LCCL/lectin adhesive-like protein 1 (PF3D7_1407000) in Plasmodium falciparum

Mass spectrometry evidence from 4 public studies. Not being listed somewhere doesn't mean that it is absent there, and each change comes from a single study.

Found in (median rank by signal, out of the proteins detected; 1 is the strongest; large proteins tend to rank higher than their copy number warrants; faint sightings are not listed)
• stage V gametocytes [rank 120 of 2300 (1 study)]
• cultured cells [rank 880 of 4100 (1 study)]
• gametocytes [rank 2800 of 4300 (1 study)]

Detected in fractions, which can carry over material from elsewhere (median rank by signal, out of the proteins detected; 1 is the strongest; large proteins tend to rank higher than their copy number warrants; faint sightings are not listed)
• gametocytes, 45-60% sucrose fraction [rank 16 of 1700 (1 study)]
• gametocytes, 35-45% sucrose fraction [rank 24 of 1700 (1 study)]
• gametocytes, 25-35% sucrose fraction [rank 69 of 1600 (1 study)]

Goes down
• Plasmodium falciparum parasites in cultured human red blood cells, whole cell lysate | GID1 knockout vs wild type | 2.3× (n=5)
• Plasmodium falciparum parasites in cultured human red blood cells, whole cell lysate | GID2 knockout vs wild type | 3.1× (n=5)
• Plasmodium falciparum gametocytes in cultured human red blood cells | GD1 knockout vs wild type, day 3 | 2.9× (n=5)
• Plasmodium falciparum gametocytes in cultured human red blood cells | GD1 knockout vs wild type, day 5 | 3.1× (n=5)

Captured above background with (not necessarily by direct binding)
• anti-FLAG pull-downs from stage V gametocytes of Plasmodium falciparum NF54/iGP2 | Pfs230-FLAG pull-down vs wild-type (untagged) pull-down | 3.5× (n=3)